== CMTM2 – CKLF like MARVEL transmembrane domain containing 2 in Sus scrofa ==

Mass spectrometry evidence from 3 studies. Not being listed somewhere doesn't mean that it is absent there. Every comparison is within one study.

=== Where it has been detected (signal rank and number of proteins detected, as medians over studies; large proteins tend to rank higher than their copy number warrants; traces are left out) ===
* sperm [rank 140 of 1700 (1 study)]
* sperm [rank 670 of 1800 (1 study)]

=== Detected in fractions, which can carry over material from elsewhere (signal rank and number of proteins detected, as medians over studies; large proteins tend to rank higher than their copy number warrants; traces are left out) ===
* seminal plasma, extracellular vesicles [rank 480 of 1800 (1 study)]